== Homo sapiens KDM1A Lysine-specific histone demethylase 1A [O60341] (entries 1 to 250 of 752) ==

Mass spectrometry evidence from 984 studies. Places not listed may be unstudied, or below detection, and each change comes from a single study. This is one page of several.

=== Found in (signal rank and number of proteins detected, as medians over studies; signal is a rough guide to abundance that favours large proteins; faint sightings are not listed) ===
- iPSC-derived dopaminergic neurons; no. 120 of 8800 (1 study)
- iPSC-derived midbrain progenitor cells; no. 140 of 6700 (1 study)
- mammary xenograft tumor (Homo sapiens with Mus musculus); no. 420 of 8100 (1 study)
- iPSC-derived neuronal cells; no. 430 of 7600 (1 study)
- D283 Med cells; no. 490 of 9600 (1 study)
- medulloblastoma; no. 450 of 7700 (2 studies, 420 to 480)
- iPSC-derived neural cells; no. 480 of 8300 (1 study)
- TEX cells; no. 440 of 6800 (1 study)
- medulloblastoma tumor; no. 500 of 8300 (1 study)
- PeTa cells; no. 370 of 3700 (1 study)
- WaGa cells (Homo sapiens with Merkel cell polyomavirus); no. 400 of 4200 (1 study)
- stem cell-derived cerebral organoids; no. 480 of 5600 (1 study)
- Merkel cell carcinoma xenograft tumor (Homo sapiens with Mus musculus); no. 720 of 11000 (1 study)
- HBLAK cells; no. 350 of 2400 (1 study)
- telencephalic organoids; no. 610 of 5900 (1 study)
- acute myeloid leukemia cells; no. 540 of 4300 (1 study)
- embryonic stem cells; no. 720 of 7100 (6 studies, 470 to 1400)
- MCF7 and T47D cells; no. 730 of 7400 (1 study)
- NBL-S cells; no. 530 of 3900 (1 study)
- OV81.2 cells; no. 780 of 7200 (1 study)
- KBM-7 cells; no. 810 of 7500 (1 study)
- cortical plate; no. 480 of 2600 (1 study)
- SW1710 cells; no. 480 of 2500 (1 study)
- double-positive cells; no. 730 of 5800 (1 study)
- soleus muscle; no. 730 of 5800 (1 study)
- U1 cells (Homo sapiens with Human immunodeficiency virus 1); no. 780 of 6400 (1 study)
- A673 cells; no. 740 of 5900 (2 studies, 520 to 960)
- NALM-6 cells; no. 880 of 8100 (1 study)
- ACH-3P cells; no. 490 of 2600 (1 study)
- NT2-D1 cells; no. 680 of 4800 (1 study)
- LM2 cells; no. 850 of 7400 (1 study)
- MKL-1 cells (Homo sapiens with Merkel cell polyomavirus); no. 630 of 3900 (1 study)
- ventricular zone; no. 510 of 2600 (1 study)
- embryoid bodies; no. 860 of 7200 (1 study)
- JJN-3 cells; no. 930 of 8400 (1 study)
- LOUCY cells; no. 620 of 3600 (1 study)
- KYSE-270 cells; no. 930 of 8300 (1 study)
- cervical squamous cell carcinoma cells; no. 820 of 6300 (1 study)
- HL-60 cells; no. 770 of 5300 (5 studies, 420 to 1200)
- NB1 cells; no. 970 of 8300 (2 studies, 620 to 1300)
- NLF cells; no. 640 of 3600 (1 study)
- COR-L24 cells; no. 980 of 8500 (1 study)
- KARPAS-45 cells; no. 620 of 3400 (1 study)
- iPSC-derived cardiac cells; no. 890 of 6800 (1 study)
- induced pluripotent stem cells; no. 920 of 7200 (19 studies, middle half 610 to 1200)
- neurons; no. 830 of 5800 (1 study)
- iPSC-derived podocytes; no. 640 of 3400 (1 study)
- LP-1 cells; no. 990 of 8100 (1 study)
- LS180 cells; no. 1200 of 11000 (1 study)
- peripheral blood AML blasts; no. 830 of 5500 (1 study)
- SK-N-BE(2) cells (Homo sapiens with Human alphaherpesvirus 3); no. 840 of 5600 (1 study)
- iPS cells; no. 660 of 3400 (5 studies, 520 to 1800)
- cultured breast cell line; no. 950 of 6900 (1 study)
- MOLT-4 cells; no. 870 of 5600 (2 studies, 740 to 1000)
- SaOS-2 cells; no. 990 of 7000 (1 study)
- CCRF-CEM cells; no. 720 of 3600 (1 study)
- peripheral blood leukemia cells; no. 900 of 5600 (3 studies, 840 to 1100)
- HEL92.1.7 cells; no. 910 of 5800 (1 study)
- neural stem cells; no. 1100 of 8400 (2 studies, 1100 to 1200)
- TT cells; no. 1100 of 8100 (1 study)
- SNU-C5 cells (Homo sapiens with Escherichia coli); no. 1200 of 9100 (1 study)
- A549-ACE2 cells (Homo sapiens with Severe acute respiratory syndrome-related coronavirus); no. 930 of 5700 (1 study)
- cancer cell lines; no. 1000 of 6900 (2 studies, 730 to 1300)
- colon cancer cells; no. 970 of 6100 (1 study)
- MAST109 cells; no. 1200 of 8700 (1 study)
- SEM cells; no. 1100 of 8100 (1 study)
- Jurkat cells; no. 1000 of 6300 (16 studies, middle half 820 to 1300)
- A2780 cells; no. 1100 of 7300 (3 studies, 1100 to 1400)
- SNU-C5 cells; no. 1100 of 8000 (1 study)
- OV231 cells; no. 1100 of 7200 (1 study)
- VM-Cub-1 cells; no. 630 of 2400 (1 study)
- SU.86.86 cells; no. 1100 of 7900 (1 study)
- UT-7 cells; no. 990 of 5900 (1 study)
- Panc 10.05 cells; no. 960 of 5500 (1 study)
- Ewing sarcoma xenograft tumors (Homo sapiens with Mus musculus); no. 980 of 5600 (1 study)
- H9 embryonic stem cells; no. 890 of 4600 (1 study)
- Mast97 cells; no. 1200 of 8700 (1 study)
- SK-N-BE(2) cells; no. 1100 of 6600 (2 studies, 930 to 1200)
- OPM-2 cells; no. 1200 of 8100 (1 study)
- PEER cells; no. 770 of 3400 (1 study)
- A549 cells (Homo sapiens with Human adenovirus C serotype 5); no. 1000 of 5600 (1 study)
- HPB-ALL cells; no. 760 of 3200 (1 study)
- ovarian clear cell carcinoma cells; no. 1000 of 6100 (1 study)
- P12-ICHIKAWA cells; no. 770 of 3300 (1 study)
- SH-SY5Y cells; no. 1100 of 7300 (14 studies, middle half 770 to 2000)
- 293T cells; no. 1200 of 7600 (1 study)
- C-33 A cells; no. 500 of 1400 (1 study)
- THP-1 cells (Homo sapiens with Semliki Forest virus); no. 950 of 4900 (1 study)
- Kasumi-1 cells; no. 910 of 4500 (3 studies, 840 to 1200)
- SCC13 cells; no. 900 of 4400 (1 study)
- T-ALL cells; no. 940 of 4800 (2 studies, 640 to 1200)
- 293T cells (Homo sapiens with Severe acute respiratory syndrome coronavirus 2); no. 1200 of 7600 (1 study)
- NCI-H929 cells; no. 1300 of 8500 (1 study)
- SET-2 cells; no. 1100 of 5900 (1 study)
- OECM-1 cells; no. 1100 of 6700 (1 study)
- cultured cancer cells; no. 1300 of 8300 (1 study)
- HAP1 cells; no. 1200 of 7000 (12 studies, middle half 910 to 1500)
- SUP-T1 cells; no. 780 of 3100 (1 study)
- OCI-Ly1 cells; no. 1300 of 7900 (1 study)
- ALL-SIL cells; no. 820 of 3300 (1 study)
- Hep3B2.1-7 cells; no. 1200 of 6600 (1 study)
- pancreatic cancer cells; no. 1100 of 6300 (3 studies, 650 to 1700)
- osteosarcoma cells; no. 1200 of 7100 (1 study)
- Huh7 cells (Homo sapiens with MERS coronavirus); no. 1200 of 6900 (1 study)
- trophectoderm-like cells; no. 1300 of 8600 (1 study)
- OCI-AML5 cells; no. 1100 of 5900 (1 study)
- cerebral organoids; no. 1100 of 5700 (8 studies, middle half 840 to 1400)
- TIG-3 cells; no. 1200 of 6700 (1 study)
- PLB-985 cells; no. 1100 of 5900 (1 study)
- PSN1 cells; no. 1400 of 8900 (1 study)
- MDA-MB-468 cells; no. 1100 of 5600 (5 studies, 660 to 1500)
- neuroblastoma cells; no. 770 of 2700 (2 studies, 440 to 1100)
- OCI-AML2 cells; no. 1100 of 5200 (2 studies)
- MEL202 R625G-DEG cells; no. 1300 of 7900 (1 study)
- U937 cells; no. 1100 of 5400 (6 studies, 510 to 1600)
- CD34+ bone marrow cells; no. 970 of 4100 (1 study)
- KCNR cells; no. 1400 of 8700 (1 study)
- PEO1 cells; no. 1200 of 6300 (1 study)
- fibroblasts (Homo sapiens with Murine respirovirus); no. 1300 of 7300 (1 study)
- SIG-M5 cells; no. 1200 of 5800 (1 study)
- OVCAR-3 cells; no. 1400 of 8700 (2 studies, 610 to 2300)
- AML blasts; no. 1100 of 5000 (1 study)
- glioma stem cells; no. 1300 of 7000 (3 studies, 1100 to 2200)
- ML-2 cells; no. 1200 of 5800 (1 study)
- gastric cancer cell lines; no. 1400 of 7500 (1 study)
- GSC456 glioblastoma stem cells; no. 1300 of 7000 (1 study)
- BT-474 cells; no. 1200 of 5800 (4 studies, 390 to 1400)
- CD34+ hematopoietic stem/progenitor cells; no. 1300 of 7000 (1 study)
- brainstem organoids; no. 860 of 3000 (1 study)
- RS4;11 cells; no. 1200 of 5800 (1 study)
- NCI-H660 cells; no. 1500 of 9500 (1 study)
- MM6 cells; no. 1200 of 5900 (1 study)
- A549 cells (Homo sapiens with Simian adenovirus Y25 with Severe acute respiratory syndrome coronavirus 2); no. 1300 of 6400 (1 study)
- N/TERT-1 keratinocytes; no. 1300 of 6900 (1 study)
- pluripotent stem cells; no. 1200 of 5600 (1 study)
- HSB-2 cells; no. 910 of 3300 (1 study)
- Huh7 cells (Homo sapiens with SARS coronavirus); no. 1300 of 6500 (1 study)
- urothelial tumoroids; no. 980 of 3800 (1 study)
- JeKo-1 cells; no. 1200 of 5500 (1 study)
- RH36 cells; no. 1000 of 4300 (1 study)
- KG-1 cells; no. 1200 of 6000 (1 study)
- naive pluripotent stem cells; no. 1000 of 4300 (1 study)
- LNCaP cells; no. 1200 of 6000 (7 studies, 820 to 2100)
- MCF-7 cells; no. 1100 of 4600 (31 studies, middle half 890 to 1600)
- PL-21 cells; no. 1200 of 5700 (1 study)
- HFFF-TERT fibroblasts (Homo sapiens with human cytomegalovirus); no. 1200 of 5800 (1 study)
- BT-549 cells; no. 1400 of 7000 (3 studies, 770 to 1700)
- MOLT-16 cells; no. 960 of 3400 (1 study)
- Ewing sarcoma cells; no. 1400 of 7300 (1 study)
- EOL-1 cells; no. 1300 of 5900 (1 study)
- C-28/I2 cells; no. 1000 of 3800 (1 study)
- MOLM-13 cells; no. 1200 of 4800 (4 studies, 500 to 1700)
- peripheral blood leukocytes; no. 1100 of 4100 (1 study)
- VL-17A cells; no. 1300 of 6100 (1 study)
- Mono-Mac-6 cells; no. 1300 of 6000 (1 study)
- SF188 cells; no. 890 of 2800 (1 study)
- AML cells; no. 1300 of 5800 (4 studies, 350 to 2500)
- RD cells; no. 1500 of 7700 (2 studies, 1100 to 1900)
- SKM-1 cells; no. 1300 of 6000 (1 study)
- SW620 cells; no. 1400 of 6500 (5 studies, 1300 to 2100)
- giant cell tumor of bone cells; no. 1500 of 7000 (1 study)
- IMR-32 cells; no. 990 of 3200 (1 study)
- T-REx-293 cells; no. 1500 of 7100 (2 studies, 1300 to 1600)
- KG-1a cells; no. 1400 of 6000 (1 study)
- MV4-11 cells; no. 1400 of 6300 (6 studies, 1100 to 1700)
- KM12 cells; no. 1300 of 5500 (2 studies, 1200 to 1500)
- NB4 cells; no. 1200 of 4900 (2 studies, 1100 to 1400)
- K029A cells; no. 1400 of 6600 (1 study)
- BE(2)-C cells; no. 1300 of 5400 (2 studies, 910 to 1700)
- OMM2.3 cells; no. 1000 of 3300 (1 study)
- SK-N-BE(2)-C cells; no. 1200 of 4700 (1 study)
- cortical organoids; no. 1200 of 4900 (4 studies, 700 to 1600)
- Flp-In T-REx 293 cells; no. 1600 of 8300 (1 study)
- HFFF2 cells (Homo sapiens with Human betaherpesvirus 5); no. 1500 of 6800 (1 study)
- head and neck squamous cell carcinoma tumor; no. 1700 of 9200 (1 study)
- HaCaT cells (Homo sapiens with Human alphaherpesvirus 1); no. 1400 of 5800 (1 study)
- pluripotent stem cell-derived neurons; no. 1200 of 4100 (1 study)
- 1321N1 cells; no. 1900 of 11000 (1 study)
- 1BR3-hTERT cells; no. 1600 of 7400 (1 study)
- SiHa cells (Homo sapiens with Human papillomavirus type 16); no. 1100 of 3900 (1 study)
- MO3.13 cells; no. 920 of 2600 (2 studies, 780 to 1100)
- BT-20 cells; no. 1400 of 6000 (2 studies, 830 to 2000)
- Calu-3 cells (Homo sapiens with Severe acute respiratory syndrome coronavirus 2); no. 1600 of 7400 (4 studies, 1100 to 2000)
- MEG-01 cells; no. 1600 of 7300 (2 studies, 1200 to 2000)
- iPSC-derived cardioids; no. 1200 of 4600 (1 study)
- bone marrow mesenchymal stem cells; no. 1400 of 5500 (2 studies, 780 to 2000)
- HPAC cells; no. 1400 of 6100 (1 study)
- testis; no. 1400 of 5700 (1 study)
- MIA PaCa-2 cells; no. 1400 of 6100 (9 studies, middle half 900 to 1800)
- neural progenitor cells; no. 1400 of 5700 (5 studies, 700 to 1500)
- iPSC-derived cardiomyocyte differentiation culture; no. 1200 of 4400 (1 study)
- K562 cells; no. 1400 of 5900 (23 studies, middle half 850 to 1600)
- diffuse intrinsic pontine glioma cells; no. 960 of 2600 (1 study)
- ME-1 cells; no. 1400 of 5800 (1 study)
- THP-1 cells; no. 1300 of 4800 (17 studies, middle half 940 to 1500)
- lentoid bodies; no. 1800 of 8700 (1 study)
- brain organoids (Homo sapiens with Oropouche virus); no. 1400 of 5200 (1 study)
- HaCaT cells; no. 1400 of 5800 (5 studies, 1100 to 2000)
- Calu-3 cells; no. 1600 of 7400 (2 studies, 1300 to 2000)
- iPSC-derived macrophages; no. 1800 of 9100 (1 study)
- iPSC-derived cardiomyocytes; no. 1500 of 6100 (6 studies, 640 to 3700)
- fibroblasts (Homo sapiens with Human betaherpesvirus 5); no. 1600 of 6900 (1 study)
- NCI-H1568 cells; no. 1600 of 7200 (1 study)
- A549-ACE2 cells; no. 1500 of 5700 (3 studies, 970 to 2100)
- RPMI-8226 cells; no. 1500 of 6200 (2 studies, 960 to 2100)
- HD-MB03 cells; no. 1300 of 4300 (2 studies, 1200 to 1400)
- RC-K8 cells; no. 1700 of 7800 (1 study)
- VCaP cells; no. 1500 of 6300 (2 studies, 940 to 2100)
- mobilized peripheral blood CD34+ cells; no. 1800 of 8300 (1 study)
- 1411H cells; no. 900 of 2100 (1 study)
- T2 cells; no. 1300 of 4700 (1 study)
- OCI-AML3 cells; no. 1300 of 4300 (3 studies, 1300 to 1600)
- HSMM-C3 cells; no. 1300 of 4100 (1 study)
- HCCLM3 cells; no. 1500 of 5800 (1 study)
- DAOY cells; no. 1500 of 5900 (2 studies, 1100 to 2000)
- tumor pericytes; no. 1500 of 5600 (1 study)
- Caco-2 cells; no. 1400 of 5200 (5 studies, 680 to 2400)
- T47D cells; no. 1300 of 4300 (8 studies, middle half 1100 to 1500)
- pancreatic duct-like organoids; no. 1400 of 5200 (2 studies, 1200 to 1700)
- prostate cancer cells; no. 1800 of 8400 (2 studies, 1800 to 1900)
- SW1463 cells; no. 1900 of 8600 (1 study)
- ChiPS4 cells; no. 1200 of 3900 (1 study)
- LNCaP AI cells; no. 1700 of 6700 (1 study)
- SCaBER cells; no. 1500 of 5400 (1 study)
- EBC-1 cells; no. 1700 of 7100 (1 study)
- LUHMES cells; no. 1400 of 4700 (2 studies, 1300 to 1500)
- NCI-H23 cells; no. 1500 of 5400 (2 studies, 1100 to 1900)
- leukemic stem/progenitor cells; no. 1800 of 7800 (1 study)
- neural stem cell spheroids; no. 1100 of 2600 (1 study)
- hESC-derived organoids; no. 1700 of 7200 (1 study)
- DU145 cells; no. 1600 of 6200 (2 studies, 1300 to 1900)
- MDA-MB-231-LM2 cells; no. 1600 of 5600 (1 study)
- patient-derived glioblastoma cells; no. 1300 of 4100 (1 study)
- LM3 cells; no. 1500 of 5300 (1 study)
- OE33 cells; no. 1400 of 4600 (2 studies, 880 to 2000)
- enteroids; no. 1700 of 6300 (1 study)
- HEK293 cells; no. 1600 of 6000 (44 studies, middle half 1400 to 2000)
- urothelial tumor cells; no. 1300 of 3700 (1 study)
- colorectal cancer organoids; no. 1700 of 6200 (3 studies, 1200 to 1800)
- fibroblasts (Homo sapiens with human cytomegalovirus); no. 1700 of 6600 (1 study)
- AsPC-1 cells; no. 1600 of 5300 (2 studies, 1500 to 1700)
- KM12L4a cells; no. 1600 of 5600 (1 study)
- LS1034 cells; no. 1900 of 7900 (1 study)
- induced neurons; no. 1700 of 5900 (5 studies, 1300 to 1700)
- mesangial cells; no. 1800 of 6800 (1 study)
- Caco-2 cells (Homo sapiens with Severe acute respiratory syndrome coronavirus 2); no. 1500 of 5100 (4 studies, 1500 to 2100)
- SNU-423 cells; no. 1800 of 6600 (1 study)
- jejunal enteroids; no. 1800 of 6700 (1 study)
- prostate cancer organoids; no. 1800 of 7100 (1 study)
- HK-2 cells; no. 1500 of 4600 (2 studies, 1200 to 1800)